Title: Pseudomonas aeruginosa tyrS2 – Tyrosine--tRNA ligase 2

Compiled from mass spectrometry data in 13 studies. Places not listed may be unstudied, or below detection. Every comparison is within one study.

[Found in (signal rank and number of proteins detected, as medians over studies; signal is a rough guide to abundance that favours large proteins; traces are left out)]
cultured cells (Pseudomonas aeruginosa with Pseudomonas phage phiKZ) [#220 of 3000 (2 studies, 200 to 240)]
cultured cells [#300 of 2800 (10 studies, middle half 260 to 630)]
cultured cells (Pseudomonas aeruginosa with Pseudomonas phage WCHPA-P1) [#350 of 3400 (1 study)]
intracellular in epithelial cells (Pseudomonas aeruginosa with Homo sapiens) [#580 of 4200 (1 study)]

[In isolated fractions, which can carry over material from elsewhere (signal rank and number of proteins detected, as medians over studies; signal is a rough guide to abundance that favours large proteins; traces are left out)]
cultured cells, soluble fraction [#210 of 2200 (1 study)]

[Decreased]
carbenicillin (4 h) vs untreated 4 h control [Pseudomonas aeruginosa clinical isolate LESB58 grown in cation-adjusted Mueller-Hinton broth]: 1.6x (n=4)